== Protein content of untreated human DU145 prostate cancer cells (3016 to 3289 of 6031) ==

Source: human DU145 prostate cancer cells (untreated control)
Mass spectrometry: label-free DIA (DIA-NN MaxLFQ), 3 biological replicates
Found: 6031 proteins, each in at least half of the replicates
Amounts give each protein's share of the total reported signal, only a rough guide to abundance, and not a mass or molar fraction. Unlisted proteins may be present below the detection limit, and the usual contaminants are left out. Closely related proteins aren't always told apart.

{"Gene name": "RSL24D1", "Name": "Probable ribosome biogenesis protein RLP24", "Share (ppm)": 38}
{"Gene name": "NDUFAF3", "Name": "NADH dehydrogenase [ubiquinone] 1 alpha subcomplex assembly factor 3", "Share (ppm)": 38}
{"Gene name": "AGO2", "Name": "Protein argonaute-2", "Share (ppm)": 38}
{"Gene name": "SKIC2", "Name": "Superkiller complex protein 2", "Share (ppm)": 38}
{"Gene name": "SURF1", "Name": "Surfeit locus protein 1", "Share (ppm)": 37}
{"Gene name": "MRPL18", "Name": "Large ribosomal subunit protein uL18m", "Share (ppm)": 37}
{"Gene name": "TNC", "Name": "Tenascin", "Share (ppm)": 37}
{"Gene name": "ELOC", "Name": "Elongin-C", "Share (ppm)": 37}
{"Gene name": "PRKAB2", "Name": "5'-AMP-activated protein kinase subunit beta-2", "Share (ppm)": 37}
{"Gene name": "CCDC43", "Name": "Coiled-coil domain-containing protein 43", "Share (ppm)": 37}
{"Gene name": "ARHGEF10", "Name": "Rho guanine nucleotide exchange factor 10", "Share (ppm)": 37}
{"Gene name": "ATP6AP1", "Name": "V-type proton ATPase subunit S1", "Share (ppm)": 37}
{"Gene name": "ROCK1", "Name": "Rho-associated protein kinase 1", "Share (ppm)": 37}
{"Gene name": "FRMD6", "Name": "FERM domain-containing protein 6", "Share (ppm)": 37}
{"Gene name": "JAGN1", "Name": "Protein jagunal homolog 1", "Share (ppm)": 37}
{"Gene name": "SUN1", "Name": "SUN domain-containing protein 1", "Share (ppm)": 37}
{"Gene name": "DOCK7", "Name": "Dedicator of cytokinesis protein 7", "Share (ppm)": 37}
{"Gene name": "LRATD2", "Name": "Protein LRATD2", "Share (ppm)": 37}
{"Gene name": "QSOX1", "Name": "Sulfhydryl oxidase 1", "Share (ppm)": 37}
{"Gene name": "FAHD2A", "Name": "Oxaloacetate tautomerase FAHD2A, mitochondrial", "Share (ppm)": 37}
{"Gene name": "SPAG7", "Name": "Sperm-associated antigen 7", "Share (ppm)": 37}
{"Gene name": "SPPL2A", "Name": "Signal peptide peptidase-like 2A", "Share (ppm)": 37}
{"Gene name": "PLXNB2", "Name": "Plexin-B2", "Share (ppm)": 37}
{"Gene name": "ADAM15", "Name": "Disintegrin and metalloproteinase domain-containing protein 15", "Share (ppm)": 37}
{"Gene name": "ACSS2", "Name": "Acetyl-coenzyme A synthetase, cytoplasmic", "Share (ppm)": 37}
{"Gene name": "NAA30", "Name": "N-alpha-acetyltransferase 30", "Share (ppm)": 37}
{"Gene name": "FHL1", "Name": "Four and a half LIM domains protein 1", "Share (ppm)": 37}
{"Gene name": "DERPC", "Name": "Decreased expression in renal and prostate cancer protein", "Share (ppm)": 37}
{"Gene name": "ABCC4", "Name": "ATP-binding cassette sub-family C member 4", "Share (ppm)": 37}
{"Gene name": "YTHDC1", "Name": "YTH domain-containing protein 1", "Share (ppm)": 37}
{"Gene name": "NHP2", "Name": "H/ACA ribonucleoprotein complex subunit 2", "Share (ppm)": 37}
{"Gene name": "MRPS5", "Name": "Small ribosomal subunit protein uS5m", "Share (ppm)": 37}
{"Gene name": "RAB27A", "Name": "Ras-related protein Rab-27A", "Share (ppm)": 37}
{"Gene name": "ZC3H14", "Name": "Zinc finger CCCH domain-containing protein 14", "Share (ppm)": 37}
{"Gene name": "PPAN", "Name": "Suppressor of SWI4 1 homolog", "Share (ppm)": 37}
{"Gene name": "RBX1", "Name": "E3 ubiquitin-protein ligase RBX1", "Share (ppm)": 37}
{"Gene name": "ZMYM2", "Name": "Zinc finger MYM-type protein 2", "Share (ppm)": 37}
{"Gene name": "GTF2B", "Name": "Transcription initiation factor IIB", "Share (ppm)": 37}
{"Gene name": "CHMP2A", "Name": "Charged multivesicular body protein 2a", "Share (ppm)": 37}
{"Gene name": "VPS50", "Name": "Syndetin", "Share (ppm)": 37}
{"Gene name": "TSNAX", "Name": "Translin-associated protein X", "Share (ppm)": 37}
{"Gene name": "ATAD1", "Name": "Outer mitochondrial transmembrane helix translocase", "Share (ppm)": 37}
{"Gene name": "SIPA1", "Name": "Signal-induced proliferation-associated protein 1", "Share (ppm)": 37}
{"Gene name": "UBE2D1", "Name": "Ubiquitin-conjugating enzyme E2 D1", "Share (ppm)": 36}
{"Gene name": "VPS16", "Name": "Vacuolar protein sorting-associated protein 16 homolog", "Share (ppm)": 36}
{"Gene name": "CHAF1B", "Name": "Chromatin assembly factor 1 subunit B", "Share (ppm)": 36}
{"Gene name": "RBM28", "Name": "RNA-binding protein 28", "Share (ppm)": 36}
{"Gene name": "ADNP", "Name": "Activity-dependent neuroprotector homeobox protein", "Share (ppm)": 36}
{"Gene name": "ADD2", "Name": "Beta-adducin", "Share (ppm)": 36}
{"Gene name": "POMP", "Name": "Proteasome maturation protein", "Share (ppm)": 36}
{"Gene name": "ACOX1", "Name": "Peroxisomal acyl-coenzyme A oxidase 1", "Share (ppm)": 36}
{"Gene name": "MFN2", "Name": "Mitofusin-2", "Share (ppm)": 36}
{"Gene name": "DDAH2", "Name": "Putative hydrolase DDAH2", "Share (ppm)": 36}
{"Gene name": "TDP1", "Name": "Tyrosyl-DNA phosphodiesterase 1", "Share (ppm)": 36}
{"Gene name": "EMC4", "Name": "ER membrane protein complex subunit 4", "Share (ppm)": 36}
{"Gene name": "MRPL44", "Name": "Large ribosomal subunit protein mL44", "Share (ppm)": 36}
{"Gene name": "BIRC6", "Name": "Dual E2 ubiquitin-conjugating enzyme/E3 ubiquitin-protein ligase BIRC6", "Share (ppm)": 36}
{"Gene name": "ARMC10", "Name": "Armadillo repeat-containing protein 10", "Share (ppm)": 36}
{"Gene name": "XRCC1", "Name": "DNA repair protein XRCC1", "Share (ppm)": 36}
{"Gene name": "ERI3", "Name": "ERI1 exoribonuclease 3", "Share (ppm)": 36}
{"Gene name": "ALKBH5", "Name": "RNA demethylase ALKBH5", "Share (ppm)": 36}
{"Gene name": "NUDT4", "Name": "Diphosphoinositol polyphosphate phosphohydrolase 2", "Share (ppm)": 36}
{"Gene name": "DENND4C", "Name": "DENN domain-containing protein 4C", "Share (ppm)": 36}
{"Gene name": "ARMT1", "Name": "Damage-control phosphatase ARMT1", "Share (ppm)": 36}
{"Gene name": "CUL4B", "Name": "Cullin-4B", "Share (ppm)": 36}
{"Gene name": "PQBP1", "Name": "Polyglutamine-binding protein 1", "Share (ppm)": 36}
{"Gene name": "USP34", "Name": "Ubiquitin carboxyl-terminal hydrolase 34", "Share (ppm)": 36}
{"Gene name": "MPG", "Name": "DNA-3-methyladenine glycosylase", "Share (ppm)": 36}
{"Gene name": "DNM1", "Name": "Dynamin-1", "Share (ppm)": 36}
{"Gene name": "DBN1", "Name": "Drebrin", "Share (ppm)": 36}
{"Gene name": "TUFT1", "Name": "Tuftelin", "Share (ppm)": 36}
{"Gene name": "PPFIBP1", "Name": "Liprin-beta-1", "Share (ppm)": 36}
{"Gene name": "ERCC6L", "Name": "DNA excision repair protein ERCC-6-like", "Share (ppm)": 36}
{"Gene name": "FANCI", "Name": "Fanconi anemia group I protein", "Share (ppm)": 36}
{"Gene name": "NSL1", "Name": "Kinetochore-associated protein NSL1 homolog", "Share (ppm)": 36}
{"Gene name": "ANAPC7", "Name": "Anaphase-promoting complex subunit 7", "Share (ppm)": 36}
{"Gene name": "RRP15", "Name": "RRP15-like protein", "Share (ppm)": 36}
{"Gene name": "GOLGA5", "Name": "Golgin subfamily A member 5", "Share (ppm)": 36}
{"Gene name": "MRPL43", "Name": "Large ribosomal subunit protein mL43", "Share (ppm)": 36}
{"Gene name": "BCAS2", "Name": "Pre-mRNA-splicing factor SPF27", "Share (ppm)": 36}
{"Gene name": "UTP15", "Name": "U3 small nucleolar RNA-associated protein 15 homolog", "Share (ppm)": 36}
{"Gene name": "CLCC1", "Name": "Chloride channel CLIC-like protein 1", "Share (ppm)": 36}
{"Gene name": "NDUFB9", "Name": "NADH dehydrogenase [ubiquinone] 1 beta subcomplex subunit 9", "Share (ppm)": 36}
{"Gene name": "POLR2C", "Name": "DNA-directed RNA polymerase II subunit RPB3", "Share (ppm)": 36}
{"Gene name": "BCAP29", "Name": "B-cell receptor-associated protein 29", "Share (ppm)": 36}
{"Gene name": "STX18", "Name": "Syntaxin-18", "Share (ppm)": 36}
{"Gene name": "ALG1", "Name": "Chitobiosyldiphosphodolichol beta-mannosyltransferase", "Share (ppm)": 36}
{"Gene name": "ATG7", "Name": "Ubiquitin-like modifier-activating enzyme ATG7", "Share (ppm)": 36}
{"Gene name": "SLC4A7", "Name": "Sodium bicarbonate cotransporter 3", "Share (ppm)": 36}
{"Gene name": "PLK1", "Name": "Serine/threonine-protein kinase PLK1", "Share (ppm)": 36}
{"Gene name": "RAB4A", "Name": "Ras-related protein Rab-4A", "Share (ppm)": 36}
{"Gene name": "TRAPPC3", "Name": "Trafficking protein particle complex subunit 3", "Share (ppm)": 36}
{"Gene name": "PPFIA1", "Name": "Liprin-alpha-1", "Share (ppm)": 36}
{"Gene name": "ZGPAT", "Name": "Zinc finger CCCH-type with G patch domain-containing protein", "Share (ppm)": 35}
{"Gene name": "MPZL1", "Name": "Myelin protein zero-like protein 1", "Share (ppm)": 35}
{"Gene name": "RPS19BP1", "Name": "Active regulator of SIRT1", "Share (ppm)": 35}
{"Gene name": "PAK1", "Name": "Serine/threonine-protein kinase PAK 1", "Share (ppm)": 35}
{"Gene name": "PPP4R2", "Name": "Serine/threonine-protein phosphatase 4 regulatory subunit 2", "Share (ppm)": 35}
{"Gene name": "TOX4", "Name": "TOX high mobility group box family member 4", "Share (ppm)": 35}
{"Gene name": "SLK", "Name": "STE20-like serine/threonine-protein kinase", "Share (ppm)": 35}
{"Gene name": "FOXK1", "Name": "Forkhead box protein K1", "Share (ppm)": 35}
{"Gene name": "ANAPC4", "Name": "Anaphase-promoting complex subunit 4", "Share (ppm)": 35}
{"Gene name": "CPNE2", "Name": "Copine-2", "Share (ppm)": 35}
{"Gene name": "REEP5", "Name": "Receptor expression-enhancing protein 5", "Share (ppm)": 35}
{"Gene name": "RANBP6", "Name": "Ran-binding protein 6", "Share (ppm)": 35}
{"Gene name": "ORC2", "Name": "Origin recognition complex subunit 2", "Share (ppm)": 35}
{"Gene name": "COPS3", "Name": "COP9 signalosome complex subunit 3", "Share (ppm)": 35}
{"Gene name": "PRMT7", "Name": "Protein arginine N-methyltransferase 7", "Share (ppm)": 35}
{"Gene name": "PNO1", "Name": "RNA-binding protein PNO1", "Share (ppm)": 35}
{"Gene name": "SLC38A2", "Name": "Sodium-coupled neutral amino acid symporter 2", "Share (ppm)": 35}
{"Gene name": "ALG3", "Name": "Dol-P-Man:Man(5)GlcNAc(2)-PP-Dol alpha-1,3-mannosyltransferase", "Share (ppm)": 35}
{"Gene name": "NSUN5", "Name": "28S rRNA (cytosine-C(5))-methyltransferase", "Share (ppm)": 35}
{"Gene name": "COIL", "Name": "Coilin", "Share (ppm)": 35}
{"Gene name": "UNC119", "Name": "Protein unc-119 homolog A", "Share (ppm)": 35}
{"Gene name": "TBK1", "Name": "Serine/threonine-protein kinase TBK1", "Share (ppm)": 35}
{"Gene name": "ABHD11", "Name": "sn-1-specific diacylglycerol lipase ABHD11", "Share (ppm)": 35}
{"Gene name": "SLC25A12", "Name": "Electrogenic aspartate/glutamate antiporter SLC25A12, mitochondrial", "Share (ppm)": 35}
{"Gene name": "THOC5", "Name": "THO complex subunit 5", "Share (ppm)": 35}
{"Gene name": "DRG2", "Name": "Developmentally-regulated GTP-binding protein 2", "Share (ppm)": 35}
{"Gene name": "ARFIP2", "Name": "Arfaptin-2", "Share (ppm)": 35}
{"Gene name": "CHAC2", "Name": "Glutathione-specific gamma-glutamylcyclotransferase 2", "Share (ppm)": 35}
{"Gene name": "ZFC3H1", "Name": "Zinc finger C3H1 domain-containing protein", "Share (ppm)": 35}
{"Gene name": "RPIA", "Name": "Ribose-5-phosphate isomerase", "Share (ppm)": 35}
{"Gene name": "MRPS11", "Name": "Small ribosomal subunit protein uS11m", "Share (ppm)": 35}
{"Gene name": "RPS6KA4", "Name": "Ribosomal protein S6 kinase alpha-4", "Share (ppm)": 35}
{"Gene name": "HOOK3", "Name": "Protein Hook homolog 3", "Share (ppm)": 35}
{"Gene name": "SEMA4C", "Name": "Semaphorin-4C", "Share (ppm)": 35}
{"Gene name": "TOR1A", "Name": "Torsin-1A", "Share (ppm)": 35}
{"Gene name": "ZNF598", "Name": "E3 ubiquitin-protein ligase ZNF598", "Share (ppm)": 35}
{"Gene name": "DUSP12", "Name": "Dual specificity protein phosphatase 12", "Share (ppm)": 35}
{"Gene name": "FAM83A", "Name": "Protein FAM83A", "Share (ppm)": 35}
{"Gene name": "ARL6IP6", "Name": "ADP-ribosylation factor-like protein 6-interacting protein 6", "Share (ppm)": 35}
{"Gene name": "PHF23", "Name": "PHD finger protein 23", "Share (ppm)": 35}
{"Gene name": "PRRC2C", "Name": "Protein PRRC2C", "Share (ppm)": 35}
{"Gene name": "LRRC8A", "Name": "Volume-regulated anion channel subunit LRRC8A", "Share (ppm)": 35}
{"Gene name": "KIDINS220", "Name": "Kinase D-interacting substrate of 220 kDa", "Share (ppm)": 35}
{"Gene name": "GDAP1", "Name": "Ganglioside-induced differentiation-associated protein 1", "Share (ppm)": 35}
{"Gene name": "ALDH1A3", "Name": "Retinaldehyde dehydrogenase 3", "Share (ppm)": 35}
{"Gene name": "TNS3", "Name": "Tensin-3", "Share (ppm)": 35}
{"Gene name": "NOP9", "Name": "Nucleolar protein 9", "Share (ppm)": 34}
{"Gene name": "SLC39A14", "Name": "Metal cation symporter ZIP14", "Share (ppm)": 34}
{"Gene name": "SH3GLB1", "Name": "Endophilin-B1", "Share (ppm)": 34}
{"Gene name": "ENY2", "Name": "Transcription and mRNA export factor ENY2", "Share (ppm)": 34}
{"Gene name": "TOE1", "Name": "Target of EGR1 protein 1", "Share (ppm)": 34}
{"Gene name": "FYCO1", "Name": "FYVE and coiled-coil domain-containing protein 1", "Share (ppm)": 34}
{"Gene name": "NBAS", "Name": "NBAS subunit of NRZ tethering complex", "Share (ppm)": 34}
{"Gene name": "CLASP2", "Name": "CLIP-associating protein 2", "Share (ppm)": 34}
{"Gene name": "B3GAT3", "Name": "Galactosylgalactosylxylosylprotein 3-beta-glucuronosyltransferase 3", "Share (ppm)": 34}
{"Gene name": "RNF40", "Name": "E3 ubiquitin-protein ligase BRE1B", "Share (ppm)": 34}
{"Gene name": "PAPSS2", "Name": "Bifunctional 3'-phosphoadenosine 5'-phosphosulfate synthase 2", "Share (ppm)": 34}
{"Gene name": "ACAD11", "Name": "Acyl-CoA dehydrogenase family member 11", "Share (ppm)": 34}
{"Gene name": "ANKRD17", "Name": "Ankyrin repeat domain-containing protein 17", "Share (ppm)": 34}
{"Gene name": "WASHC4", "Name": "WASH complex subunit 4", "Share (ppm)": 34}
{"Gene name": "TP53BP2", "Name": "Apoptosis-stimulating of p53 protein 2", "Share (ppm)": 34}
{"Gene name": "STAG2", "Name": "Cohesin subunit SA-2", "Share (ppm)": 34}
{"Gene name": "TGFBI", "Name": "Transforming growth factor-beta-induced protein ig-h3", "Share (ppm)": 34}
{"Gene name": "OSGEP", "Name": "tRNA N6-adenosine threonylcarbamoyltransferase", "Share (ppm)": 34}
{"Gene name": "PRP4K", "Name": "Serine/threonine-protein kinase PRP4 homolog", "Share (ppm)": 34}
{"Gene name": "LNPK", "Name": "Endoplasmic reticulum junction formation protein lunapark", "Share (ppm)": 34}
{"Gene name": "PSEN1", "Name": "Presenilin-1", "Share (ppm)": 34}
{"Gene name": "THADA", "Name": "tRNA (32-2'-O)-methyltransferase regulator THADA", "Share (ppm)": 34}
{"Gene name": "SPOUT1", "Name": "28S rRNA (uridine-N(3))-methyltransferase", "Share (ppm)": 34}
{"Gene name": "MSI2", "Name": "RNA-binding protein Musashi homolog 2", "Share (ppm)": 34}
{"Gene name": "CASP6", "Name": "Caspase-6", "Share (ppm)": 34}
{"Gene name": "ATP2B1", "Name": "Plasma membrane calcium-transporting ATPase 1", "Share (ppm)": 34}
{"Gene name": "PFKFB3", "Name": "6-phosphofructo-2-kinase/fructose-2,6-bisphosphatase 3", "Share (ppm)": 34}
{"Gene name": "SRBD1", "Name": "S1 RNA-binding domain-containing protein 1", "Share (ppm)": 34}
{"Gene name": "PEX11B", "Name": "Peroxisomal membrane protein 11B", "Share (ppm)": 34}
{"Gene name": "NUCB2", "Name": "Nucleobindin-2", "Share (ppm)": 34}
{"Gene name": "HEXIM1", "Name": "Protein HEXIM1", "Share (ppm)": 34}
{"Gene name": "SNRNP27", "Name": "U4/U6.U5 small nuclear ribonucleoprotein 27 kDa protein", "Share (ppm)": 34}
{"Gene name": "MYD88", "Name": "Myeloid differentiation primary response protein MyD88", "Share (ppm)": 34}
{"Gene name": "WDR74", "Name": "WD repeat-containing protein 74", "Share (ppm)": 34}
{"Gene name": "THAP4", "Name": "Peroxynitrite isomerase THAP4", "Share (ppm)": 34}
{"Gene name": "COG7", "Name": "Conserved oligomeric Golgi complex subunit 7", "Share (ppm)": 34}
{"Gene name": "MRPL14", "Name": "Large ribosomal subunit protein uL14m", "Share (ppm)": 34}
{"Gene name": "SMTN", "Name": "Smoothelin", "Share (ppm)": 34}
{"Gene name": "APPL1", "Name": "DCC-interacting protein 13-alpha", "Share (ppm)": 34}
{"Gene name": "GSTZ1", "Name": "Maleylacetoacetate isomerase", "Share (ppm)": 34}
{"Gene name": "RHPN2", "Name": "Rhophilin-2", "Share (ppm)": 34}
{"Gene name": "PARG", "Name": "Poly(ADP-ribose) glycohydrolase", "Share (ppm)": 34}
{"Gene name": "VPS52", "Name": "Vacuolar protein sorting-associated protein 52 homolog", "Share (ppm)": 34}
{"Gene name": "TAOK1", "Name": "Serine/threonine-protein kinase TAO1", "Share (ppm)": 34}
{"Gene name": "CHMP3", "Name": "Charged multivesicular body protein 3", "Share (ppm)": 34}
{"Gene name": "PPIG", "Name": "Peptidyl-prolyl cis-trans isomerase G", "Share (ppm)": 34}
{"Gene name": "RABGGTA", "Name": "Geranylgeranyl transferase type-2 subunit alpha", "Share (ppm)": 34}
{"Gene name": "ERAL1", "Name": "GTPase Era, mitochondrial", "Share (ppm)": 34}
{"Gene name": "TTC9C", "Name": "Tetratricopeptide repeat protein 9C", "Share (ppm)": 34}
{"Gene name": "GUF1", "Name": "Translation factor GUF1, mitochondrial", "Share (ppm)": 34}
{"Gene name": "NDUFB3", "Name": "NADH dehydrogenase [ubiquinone] 1 beta subcomplex subunit 3", "Share (ppm)": 34}
{"Gene name": "TPP1", "Name": "Tripeptidyl-peptidase 1", "Share (ppm)": 34}
{"Gene name": "TRUB1", "Name": "Pseudouridylate synthase TRUB1", "Share (ppm)": 34}
{"Gene name": "SIN3A", "Name": "Paired amphipathic helix protein Sin3a", "Share (ppm)": 34}
{"Gene name": "MIA2", "Name": "Melanoma inhibitory activity protein 2", "Share (ppm)": 34}
{"Gene name": "POLA2", "Name": "DNA polymerase alpha subunit B", "Share (ppm)": 34}
{"Gene name": "COPS7B", "Name": "COP9 signalosome complex subunit 7b", "Share (ppm)": 33}
{"Gene name": "BRCC3", "Name": "Lys-63-specific deubiquitinase BRCC36", "Share (ppm)": 33}
{"Gene name": "LYPLA2", "Name": "Acyl-protein thioesterase 2", "Share (ppm)": 33}
{"Gene name": "TRIP11", "Name": "Thyroid receptor-interacting protein 11", "Share (ppm)": 33}
{"Gene name": "CD70", "Name": "CD70 antigen", "Share (ppm)": 33}
{"Gene name": "MAGT1", "Name": "Dolichyl-diphosphooligosaccharide--protein glycosyltransferase subunit MAGT1", "Share (ppm)": 33}
{"Gene name": "PIK3R4", "Name": "Phosphoinositide 3-kinase regulatory subunit 4", "Share (ppm)": 33}
{"Gene name": "NUB1", "Name": "NEDD8 ultimate buster 1", "Share (ppm)": 33}
{"Gene name": "ITSN1", "Name": "Intersectin-1", "Share (ppm)": 33}
{"Gene name": "CALCOCO2", "Name": "Calcium-binding and coiled-coil domain-containing protein 2", "Share (ppm)": 33}
{"Gene name": "PPP1R13L", "Name": "RelA-associated inhibitor", "Share (ppm)": 33}
{"Gene name": "ASRGL1", "Name": "Isoaspartyl peptidase/L-asparaginase", "Share (ppm)": 33}
{"Gene name": "ADGRG6", "Name": "Adhesion G-protein coupled receptor G6", "Share (ppm)": 33}
{"Gene name": "VPS26B", "Name": "Vacuolar protein sorting-associated protein 26B", "Share (ppm)": 33}
{"Gene name": "STAM2", "Name": "Signal transducing adapter molecule 2", "Share (ppm)": 33}
{"Gene name": "MRPS18B", "Name": "Small ribosomal subunit protein mS40", "Share (ppm)": 33}
{"Gene name": "CCNH", "Name": "Cyclin-H", "Share (ppm)": 33}
{"Gene name": "HEBP1", "Name": "Heme-binding protein 1", "Share (ppm)": 33}
{"Gene name": "FAM50A", "Name": "Protein FAM50A", "Share (ppm)": 33}
{"Gene name": "TMED2", "Name": "Transmembrane emp24 domain-containing protein 2", "Share (ppm)": 33}
{"Gene name": "LTN1", "Name": "E3 ubiquitin-protein ligase listerin", "Share (ppm)": 33}
{"Gene name": "OTULIN", "Name": "Ubiquitin thioesterase otulin", "Share (ppm)": 33}
{"Gene name": "CERT1", "Name": "Ceramide transfer protein", "Share (ppm)": 33}
{"Gene name": "CDKN2A", "Name": "Tumor suppressor ARF", "Share (ppm)": 33}
{"Gene name": "GSK3B", "Name": "Glycogen synthase kinase-3 beta", "Share (ppm)": 33}
{"Gene name": "SLC27A2", "Name": "Long-chain fatty acid transport protein 2", "Share (ppm)": 33}
{"Gene name": "POLR1B", "Name": "DNA-directed RNA polymerase I subunit RPA2", "Share (ppm)": 33}
{"Gene name": "ALDH3B1", "Name": "Aldehyde dehydrogenase family 3 member B1", "Share (ppm)": 33}
{"Gene name": "MFN1", "Name": "Mitofusin-1", "Share (ppm)": 33}
{"Gene name": "AGTRAP", "Name": "Type-1 angiotensin II receptor-associated protein", "Share (ppm)": 33}
{"Gene name": "SNRPC", "Name": "U1 small nuclear ribonucleoprotein C", "Share (ppm)": 33}
{"Gene name": "WDR33", "Name": "pre-mRNA 3' end processing protein WDR33", "Share (ppm)": 33}
{"Gene name": "XPO4", "Name": "Exportin-4", "Share (ppm)": 33}
{"Gene name": "DPM3", "Name": "Dolichol-phosphate mannosyltransferase subunit 3", "Share (ppm)": 33}
{"Gene name": "CSNK1D/CSNK1E", "Name": "Casein kinase I isoform delta", "Share (ppm)": 33}
{"Gene name": "GOLGA4", "Name": "Golgin subfamily A member 4", "Share (ppm)": 33}
{"Gene name": "HK2", "Name": "Hexokinase-2", "Share (ppm)": 33}
{"Gene name": "ZNHIT6", "Name": "Box C/D snoRNA protein 1", "Share (ppm)": 33}
{"Gene name": "GOLM2", "Name": "Protein GOLM2", "Share (ppm)": 33}
{"Gene name": "POGLUT3", "Name": "Protein O-glucosyltransferase 3", "Share (ppm)": 33}
{"Gene name": "SDAD1", "Name": "Protein SDA1 homolog", "Share (ppm)": 33}
{"Gene name": "STK4/STK3", "Name": "Serine/threonine-protein kinase 4", "Share (ppm)": 33}
{"Gene name": "SNUPN", "Name": "Snurportin-1", "Share (ppm)": 33}
{"Gene name": "ASCC2", "Name": "Activating signal cointegrator 1 complex subunit 2", "Share (ppm)": 33}
{"Gene name": "BUB1B", "Name": "Mitotic checkpoint serine/threonine-protein kinase BUB1 beta", "Share (ppm)": 33}
{"Gene name": "GGH", "Name": "Gamma-glutamyl hydrolase", "Share (ppm)": 33}
{"Gene name": "RAB31", "Name": "Ras-related protein Rab-31", "Share (ppm)": 33}
{"Gene name": "IDH3G", "Name": "Isocitrate dehydrogenase [NAD] subunit gamma, mitochondrial", "Share (ppm)": 33}
{"Gene name": "EGLN1", "Name": "Egl nine homolog 1", "Share (ppm)": 32}
{"Gene name": "ACAA1", "Name": "3-ketoacyl-CoA thiolase, peroxisomal", "Share (ppm)": 32}
{"Gene name": "HBS1L", "Name": "HBS1-like protein", "Share (ppm)": 32}
{"Gene name": "PCYOX1L", "Name": "Prenylcysteine oxidase 1-like", "Share (ppm)": 32}
{"Gene name": "PCID2", "Name": "PCI domain-containing protein 2", "Share (ppm)": 32}
{"Gene name": "ECD", "Name": "Protein ecdysoneless homolog", "Share (ppm)": 32}
{"Gene name": "CMAS", "Name": "N-acylneuraminate cytidylyltransferase", "Share (ppm)": 32}
{"Gene name": "MMAB", "Name": "Corrinoid adenosyltransferase MMAB", "Share (ppm)": 32}
{"Gene name": "RHOT1", "Name": "Mitochondrial Rho GTPase 1", "Share (ppm)": 32}
{"Gene name": "PPIL1", "Name": "Peptidyl-prolyl cis-trans isomerase-like 1", "Share (ppm)": 32}
{"Gene name": "PTPN2", "Name": "Tyrosine-protein phosphatase non-receptor type 2", "Share (ppm)": 32}
{"Gene name": "FOCAD", "Name": "Focadhesin", "Share (ppm)": 32}
{"Gene name": "PSME3IP1", "Name": "PSME3-interacting protein", "Share (ppm)": 32}
{"Gene name": "CELF2", "Name": "CUGBP Elav-like family member 2", "Share (ppm)": 32}
{"Gene name": "HIGD2A", "Name": "HIG1 domain family member 2A, mitochondrial", "Share (ppm)": 32}
{"Gene name": "ABCC3", "Name": "ATP-binding cassette sub-family C member 3", "Share (ppm)": 32}
{"Gene name": "ZC3HC1", "Name": "Zinc finger C3HC-type protein 1", "Share (ppm)": 32}
{"Gene name": "SPINT2", "Name": "Kunitz-type protease inhibitor 2", "Share (ppm)": 32}
{"Gene name": "FNTB", "Name": "Protein farnesyltransferase subunit beta", "Share (ppm)": 32}
{"Gene name": "CIAO2A", "Name": "Cytosolic iron-sulfur assembly component 2A", "Share (ppm)": 32}
{"Gene name": "CRLF3", "Name": "Cytokine receptor-like factor 3", "Share (ppm)": 32}
{"Gene name": "NDC80", "Name": "Kinetochore protein NDC80 homolog", "Share (ppm)": 32}
{"Gene name": "FERMT1", "Name": "Fermitin family homolog 1", "Share (ppm)": 32}
{"Gene name": "SLAIN2", "Name": "SLAIN motif-containing protein 2", "Share (ppm)": 32}
{"Gene name": "CTHRC1", "Name": "Collagen triple helix repeat-containing protein 1", "Share (ppm)": 32}
{"Gene name": "PPP2R5A", "Name": "Serine/threonine-protein phosphatase 2A 56 kDa regulatory subunit alpha isoform", "Share (ppm)": 32}
{"Gene name": "SLC5A6", "Name": "Sodium-dependent multivitamin transporter", "Share (ppm)": 32}
{"Gene name": "ENDOD1", "Name": "Endonuclease domain-containing 1 protein", "Share (ppm)": 32}
{"Gene name": "BAG5", "Name": "BAG family molecular chaperone regulator 5", "Share (ppm)": 32}
{"Gene name": "MRPL27", "Name": "Large ribosomal subunit protein bL27m", "Share (ppm)": 32}
{"Gene name": "ARFGAP3", "Name": "ADP-ribosylation factor GTPase-activating protein 3", "Share (ppm)": 32}